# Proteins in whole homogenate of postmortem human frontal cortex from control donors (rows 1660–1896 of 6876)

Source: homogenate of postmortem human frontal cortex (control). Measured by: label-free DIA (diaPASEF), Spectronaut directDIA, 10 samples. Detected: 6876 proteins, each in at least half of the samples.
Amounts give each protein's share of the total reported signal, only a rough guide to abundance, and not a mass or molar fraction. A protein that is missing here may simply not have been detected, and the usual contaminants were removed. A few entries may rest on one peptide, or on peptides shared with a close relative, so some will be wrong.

1660. Protein phosphatase 1J (PPM1J): 65 ppm
1661. Ribosomal protein eL42-like (RPL36AL): 65 ppm
1662. Ubiquitin-conjugating enzyme E2 K (UBE2K): 65 ppm
1663. Heat shock 70 kDa protein 6 (HSPA6): 65 ppm
1664. Phosphopantothenate--cysteine ligase (PPCS): 65 ppm
1665. Beta-2-glycoprotein 1 (APOH): 65 ppm
1666. ADP-ribosylation factor-like protein 6-interacting protein 1 (ARL6IP1): 65 ppm
1667. Extended synaptotagmin-1 (ESYT1): 65 ppm
1668. Torsin-1A-interacting protein 1 (TOR1AIP1): 64 ppm
1669. Kinesin heavy chain isoform 5A (KIF5A): 64 ppm
1670. KH domain-containing, RNA-binding, signal transduction-associated protein 3 (KHDRBS3): 64 ppm
1671. Inositol-3-phosphate synthase 1 (ISYNA1): 64 ppm
1672. Protein NDRG3 (NDRG3): 64 ppm
1673. Alpha-1-antichymotrypsin (SERPINA3): 64 ppm
1674. Poly [ADP-ribose] polymerase 1 (PARP1): 64 ppm
1675. BRISC complex subunit Abraxas 2 (ABRAXAS2): 64 ppm
1676. Aminoacyl tRNA synthase complex-interacting multifunctional protein 2 (AIMP2): 64 ppm
1677. Uroporphyrinogen decarboxylase (UROD): 64 ppm
1678. 2-oxoisovalerate dehydrogenase subunit alpha, mitochondrial (BCKDHA): 64 ppm
1679. Cyclin-Y (CCNY): 64 ppm
1680. Obscurin-like protein 1 (OBSL1): 64 ppm
1681. Proteasome activator complex subunit 1 (PSME1): 64 ppm
1682. Ubiquitin-fold modifier-conjugating enzyme 1 (UFC1): 63 ppm
1683. Eukaryotic translation initiation factor 4 gamma 2 (EIF4G2): 63 ppm
1684. Protein SET (SET): 63 ppm
1685. cAMP-dependent protein kinase catalytic subunit alpha (PRKACA): 63 ppm
1686. NAD(P)H dehydrogenase [quinone] 1 (NQO1): 63 ppm
1687. Importin subunit alpha-5 (KPNA1): 63 ppm
1688. Neurolysin, mitochondrial (NLN): 63 ppm
1689. Gamma-crystallin C (CRYGC/CRYGB/CRYGA): 63 ppm
1690. Ras-related protein Rab-8B (RAB8B): 63 ppm
1691. Small ribosomal subunit protein uS14 (RPS29): 63 ppm
1692. ATP-dependent RNA helicase DDX3Y (DDX3Y): 63 ppm
1693. 26S proteasome regulatory subunit 7 (PSMC2): 63 ppm
1694. Protein argonaute-1 (AGO1): 63 ppm
1695. Formin-like protein 2 (FMNL2): 63 ppm
1696. Exportin-2 (CSE1L): 63 ppm
1697. Programmed cell death protein 5 (PDCD5): 63 ppm
1698. Protein MIX23 (MIX23): 63 ppm
1699. Heterogeneous nuclear ribonucleoprotein A0 (HNRNPA0): 63 ppm
1700. Microtubule-associated protein 1S (MAP1S): 63 ppm
1701. Thimet oligopeptidase (THOP1): 63 ppm
1702. Spermine synthase (SMS): 63 ppm
1703. Epimerase family protein SDR39U1 (SDR39U1): 62 ppm
1704. Pre-mRNA-processing factor 19 (PRPF19): 62 ppm
1705. Sarcoplasmic/endoplasmic reticulum calcium ATPase 3 (ATP2A3): 62 ppm, seen in 9 of 10
1706. Immunoglobulin heavy constant delta (IGHD): 62 ppm
1707. Protein phosphatase 1 regulatory subunit 12A (PPP1R12A): 62 ppm
1708. ATP synthase F(0) complex subunit f, mitochondrial (ATP5MF): 62 ppm
1709. Amyloid-beta precursor protein (APP): 62 ppm
1710. 5-phosphohydroxy-L-lysine phospho-lyase (PHYKPL): 62 ppm
1711. N-terminal kinase-like protein (SCYL1): 62 ppm
1712. Serine/threonine-protein phosphatase 2A 55 kDa regulatory subunit B delta isoform (PPP2R2D): 62 ppm
1713. Purine nucleoside phosphorylase (PNP): 62 ppm
1714. Peptidyl-prolyl cis-trans isomerase FKBP5 (FKBP5): 62 ppm
1715. 2',5'-phosphodiesterase 12 (PDE12): 62 ppm
1716. Tropomodulin-1 (TMOD1): 62 ppm
1717. Coiled-coil domain-containing protein 43 (CCDC43): 62 ppm
1718. Apolipoprotein L2 (APOL2): 61 ppm
1719. PHD finger-like domain-containing protein 5A (PHF5A): 61 ppm
1720. Small VCP/p97-interacting protein (SVIP): 61 ppm
1721. Proteasome activator complex subunit 2 (PSME2): 61 ppm
1722. Anion exchange protein 3 (SLC4A3): 61 ppm
1723. Serine/threonine-protein kinase WNK1 (WNK1): 61 ppm
1724. Complex I assembly factor ACAD9, mitochondrial (ACAD9): 61 ppm
1725. Glia maturation factor gamma (GMFG): 61 ppm
1726. Disintegrin and metalloproteinase domain-containing protein 23 (ADAM23): 61 ppm
1727. Adenosine 5'-monophosphoramidase HINT2 (HINT2): 61 ppm
1728. Large ribosomal subunit protein uL6 (RPL9): 61 ppm
1729. Cold shock domain-containing protein E1 (CSDE1): 61 ppm
1730. CXXC motif containing zinc binding protein (CZIB): 61 ppm
1731. ARF GTPase-activating protein GIT1 (GIT1): 61 ppm
1732. Kinesin-like protein KIF1A (KIF1A): 61 ppm
1733. Phosphoribosyl pyrophosphate synthase-associated protein 1 (PRPSAP1): 60 ppm
1734. Junctional adhesion molecule B (JAM2): 60 ppm
1735. Small ribosomal subunit protein eS10 (RPS10): 60 ppm
1736. RNA-binding protein 8A (RBM8A): 60 ppm
1737. U2 small nuclear ribonucleoprotein A' (SNRPA1): 60 ppm
1738. Carnitine O-palmitoyltransferase 2, mitochondrial (CPT2): 60 ppm
1739. ATP synthase F(0) complex subunit g, mitochondrial (ATP5MG): 60 ppm
1740. D-glutamate cyclase, mitochondrial (DGLUCY): 60 ppm
1741. Cyclin-dependent kinase 5 (CDK5): 60 ppm
1742. Tax1-binding protein 3 (TAX1BP3): 60 ppm
1743. CRACD-like protein (CRACDL): 60 ppm
1744. Protein tweety homolog 1 (TTYH1): 60 ppm
1745. Choline transporter-like protein 2 (SLC44A2): 60 ppm
1746. Solute carrier family 12 member 5 (SLC12A5): 60 ppm
1747. N-terminal EF-hand calcium-binding protein 2 (NECAB2): 60 ppm
1748. Cleavage and polyadenylation specificity factor subunit 5 (NUDT21): 60 ppm
1749. Fragile X messenger ribonucleoprotein 1 (FMR1): 60 ppm
1750. Bifunctional coenzyme A synthase (COASY): 60 ppm
1751. Ubiquitin-fold modifier 1 (UFM1): 60 ppm
1752. Myosin light chain kinase, smooth muscle (MYLK): 60 ppm
1753. Lysophospholipase-like protein 1 (LYPLAL1): 60 ppm
1754. DCN1-like protein 1 (DCUN1D1): 60 ppm
1755. Peripheral plasma membrane protein CASK (CASK): 60 ppm
1756. Triokinase/FMN cyclase (TKFC): 60 ppm
1757. Protein ATP1B4 (ATP1B4): 60 ppm
1758. Polyadenylate-binding protein-interacting protein 1 (PAIP1): 59 ppm
1759. Stromal membrane-associated protein 2 (SMAP2): 59 ppm
1760. La-related protein 1 (LARP1): 59 ppm
1761. Ubiquitin-conjugating enzyme E2 E2 (UBE2E2): 59 ppm
1762. [Pyruvate dehydrogenase (acetyl-transferring)] kinase isozyme 3, mitochondrial (PDK3): 59 ppm
1763. Replication protein A 70 kDa DNA-binding subunit (RPA1): 59 ppm
1764. Inactive phospholipase C-like protein 1 (PLCL1): 59 ppm
1765. Myosin-14 (MYH14): 59 ppm
1766. Aminopeptidase B (RNPEP): 59 ppm
1767. Glucosidase 2 subunit beta (PRKCSH): 59 ppm
1768. Arginine and glutamate-rich protein 1 (ARGLU1): 59 ppm
1769. Bisphosphoglycerate mutase (BPGM): 59 ppm
1770. Tubulin beta-2B chain (TUBB2B): 59 ppm
1771. Probable bifunctional dTTP/UTP pyrophosphatase/methyltransferase protein (ASMTL): 59 ppm
1772. High mobility group protein B2 (HMGB2): 59 ppm
1773. Ankyrin repeat and sterile alpha motif domain-containing protein 1B (ANKS1B): 59 ppm
1774. Vacuolar protein sorting-associated protein 51 homolog (VPS51): 59 ppm
1775. Neogenin (NEO1): 59 ppm
1776. NHP2-like protein 1 (SNU13): 59 ppm
1777. 3-hydroxyisobutyryl-CoA hydrolase, mitochondrial (HIBCH): 59 ppm
1778. Immunoglobulin heavy constant mu (IGHM): 59 ppm
1779. Stomatin (STOM): 59 ppm
1780. Protein phosphatase 1A (PPM1A): 59 ppm
1781. Lipoamide acyltransferase component of branched-chain alpha-keto acid dehydrogenase complex, mitochondrial (DBT): 59 ppm
1782. Kinesin-like protein KIF21A (KIF21A): 59 ppm
1783. Acyl-CoA synthetase short-chain family member 3, mitochondrial (ACSS3): 59 ppm
1784. NADH dehydrogenase [ubiquinone] 1 beta subcomplex subunit 9 (NDUFB9): 58 ppm
1785. F-box/LRR-repeat protein 18 (FBXL18): 58 ppm
1786. Glutamine amidotransferase-like class 1 domain-containing protein 1 (GATD1): 58 ppm
1787. Ephrin type-A receptor 4 (EPHA4): 58 ppm
1788. Ras-related protein Rab-35 (RAB35): 58 ppm
1789. Copine-4 (CPNE4): 58 ppm
1790. Serine/threonine-protein phosphatase CPPED1 (CPPED1): 58 ppm
1791. Protein LSM12 (LSM12): 58 ppm
1792. Gamma-glutamyl hydrolase (GGH): 58 ppm
1793. Enoyl-CoA delta isomerase 2 (ECI2): 58 ppm
1794. OX-2 membrane glycoprotein (CD200): 58 ppm
1795. COP9 signalosome complex subunit 8 (COPS8): 57 ppm
1796. ATP synthase peripheral stalk subunit F6, mitochondrial (ATP5PF): 57 ppm
1797. Epsin-2 (EPN2): 57 ppm
1798. COP9 signalosome complex subunit 6 (COPS6): 57 ppm
1799. Elongation factor 1-delta (EEF1D): 57 ppm
1800. Trimethyllysine dioxygenase, mitochondrial (TMLHE): 57 ppm
1801. Protein transport protein Sec23A (SEC23A): 57 ppm
1802. EH domain-containing protein 1 (EHD1): 57 ppm
1803. BTB/POZ domain-containing protein 8 (BTBD8): 57 ppm
1804. CD166 antigen (ALCAM): 57 ppm
1805. Rabankyrin-5 (ANKFY1): 57 ppm
1806. Splicing factor U2AF 35 kDa subunit (U2AF1): 57 ppm
1807. Agrin (AGRN): 57 ppm
1808. Unconventional myosin-XVIIIa (MYO18A): 57 ppm
1809. Pyridoxine-5'-phosphate oxidase (PNPO): 57 ppm
1810. Liprin-alpha-2 (PPFIA2): 57 ppm
1811. 26S proteasome non-ATPase regulatory subunit 13 (PSMD13): 56 ppm
1812. (3R)-3-hydroxyacyl-CoA dehydrogenase (HSD17B8): 56 ppm
1813. Spectrin beta chain, erythrocytic (SPTB): 56 ppm
1814. Methyltransferase-like 26 (METTL26): 56 ppm
1815. Neurexin-1 (NRXN1): 56 ppm
1816. Pleckstrin homology domain-containing family A member 6 (PLEKHA6): 56 ppm
1817. General vesicular transport factor p115 (USO1): 56 ppm
1818. Acyl-coenzyme A thioesterase MBLAC2 (MBLAC2): 56 ppm
1819. Exocyst complex component 1 (EXOC1): 56 ppm
1820. Katanin p60 ATPase-containing subunit A1 (KATNA1): 56 ppm
1821. MAP7 domain-containing protein 1 (MAP7D1): 56 ppm
1822. Iron-sulfur cluster assembly 1 homolog, mitochondrial (ISCA1): 56 ppm
1823. Katanin p60 ATPase-containing subunit A-like 1 (KATNAL1): 56 ppm
1824. Protein mago nashi homolog (MAGOH): 56 ppm
1825. Histone deacetylase 2 (HDAC2): 56 ppm
1826. Echinoderm microtubule-associated protein-like 2 (EML2): 56 ppm
1827. Serine/threonine-protein phosphatase PGAM5, mitochondrial (PGAM5): 56 ppm
1828. WAS/WASL-interacting protein family member 3 (WIPF3): 56 ppm
1829. Translational activator of cytochrome c oxidase 1 (TACO1): 56 ppm
1830. Cathepsin Z (CTSZ): 56 ppm
1831. Eukaryotic translation initiation factor 3 subunit L (EIF3L): 56 ppm
1832. Serine protease HTRA1 (HTRA1): 56 ppm
1833. Prolargin (PRELP): 56 ppm
1834. Histone H2AX (H2AX): 55 ppm
1835. Prenylcysteine oxidase 1 (PCYOX1): 55 ppm
1836. ADP-ribosylation factor 6 (ARF6): 55 ppm, seen in 9 of 10
1837. Semaphorin-7A (SEMA7A): 55 ppm
1838. SWI/SNF complex subunit SMARCC2 (SMARCC2): 55 ppm
1839. DnaJ homolog subfamily C member 7 (DNAJC7): 55 ppm
1840. Regulating synaptic membrane exocytosis protein 3 (RIMS3): 55 ppm
1841. Terminal uridylyltransferase 7 (TUT7): 55 ppm
1842. Kinesin-like protein KIF17 (KIF17): 55 ppm
1843. Lysosome-associated membrane glycoprotein 1 (LAMP1): 55 ppm
1844. Acyl-CoA-binding protein (DBI): 55 ppm
1845. Importin-7 (IPO7): 55 ppm
1846. C2 domain-containing protein 5 (C2CD5): 55 ppm
1847. Vesicle-associated membrane protein 3 (VAMP3): 55 ppm
1848. Peripherin (PRPH): 55 ppm, seen in 7 of 10
1849. UV excision repair protein RAD23 homolog B (RAD23B): 55 ppm
1850. Eukaryotic peptide chain release factor GTP-binding subunit ERF3A (GSPT1): 55 ppm
1851. Serine/threonine-protein phosphatase 2A 56 kDa regulatory subunit beta isoform (PPP2R5B): 55 ppm
1852. Coatomer subunit alpha (COPA): 55 ppm
1853. Protocadherin-1 (PCDH1): 55 ppm
1854. Alpha-1-acid glycoprotein 1 (ORM1): 55 ppm
1855. Haloacid dehalogenase-like hydrolase domain-containing protein 3 (HDHD3): 54 ppm
1856. Kinesin light chain 2 (KLC2): 54 ppm
1857. Retinal rod rhodopsin-sensitive cGMP 3',5'-cyclic phosphodiesterase subunit delta (PDE6D): 54 ppm
1858. U6 snRNA-associated Sm-like protein LSm7 (LSM7): 54 ppm
1859. Cellular retinoic acid-binding protein 1 (CRABP1): 54 ppm
1860. NADH-cytochrome b5 reductase 2 (CYB5R2): 54 ppm
1861. Myosin light polypeptide 6 (MYL6): 54 ppm
1862. Vacuolar protein sorting-associated protein 33A (VPS33A): 54 ppm
1863. Serine-threonine kinase receptor-associated protein (STRAP): 54 ppm
1864. Early endosome antigen 1 (EEA1): 54 ppm
1865. Extended synaptotagmin-2 (ESYT2): 54 ppm
1866. Leucine-rich repeat-containing protein 59 (LRRC59): 54 ppm
1867. Tyrosine-protein kinase Fyn (FYN): 54 ppm
1868. Protein numb homolog (NUMB): 54 ppm
1869. HIG1 domain family member 1A, mitochondrial (HIGD1A): 54 ppm
1870. Arylsulfatase B (ARSB): 54 ppm
1871. Transgelin-2 (TAGLN2): 54 ppm
1872. Mitochondrial transcription rescue factor 1 (MTRES1): 54 ppm
1873. Rho GTPase-activating protein 26 (ARHGAP26): 54 ppm
1874. Polypyrimidine tract-binding protein 3 (PTBP3): 54 ppm
1875. Homeodomain-only protein (HOPX): 54 ppm
1876. Ubiquitin-like protein 4A (UBL4A): 54 ppm
1877. Phosphatidylinositol 4-kinase alpha (PI4KA): 54 ppm
1878. Neuronal calcium sensor 1 (NCS1): 53 ppm
1879. Transmembrane protein 163 (TMEM163): 53 ppm
1880. Regulator of microtubule dynamics protein 3 (RMDN3): 53 ppm
1881. Alanine aminotransferase 2 (GPT2): 53 ppm
1882. Angiotensinogen (AGT): 53 ppm
1883. Rab proteins geranylgeranyltransferase component A 1 (CHM): 53 ppm
1884. Choline transporter-like protein 1 (SLC44A1): 53 ppm
1885. Dipeptidyl peptidase 2 (DPP7): 53 ppm
1886. Regulator of microtubule dynamics protein 1 (RMDN1): 53 ppm
1887. Small ribosomal subunit protein uS12 (RPS23): 53 ppm, seen in 9 of 10
1888. Complement C1q subcomponent subunit A (C1QA): 53 ppm
1889. Rab-like protein 6 (RABL6): 53 ppm
1890. Paraspeckle component 1 (PSPC1): 53 ppm
1891. Synaptoporin (SYNPR): 53 ppm
1892. Ubiquitin-like domain-containing CTD phosphatase 1 (UBLCP1): 53 ppm
1893. Inositol polyphosphate 1-phosphatase (INPP1): 53 ppm
1894. Copper transport protein ATOX1 (ATOX1): 52 ppm
1895. Calnexin (CANX): 52 ppm
1896. Pleckstrin homology domain-containing family A member 1 (PLEKHA1): 52 ppm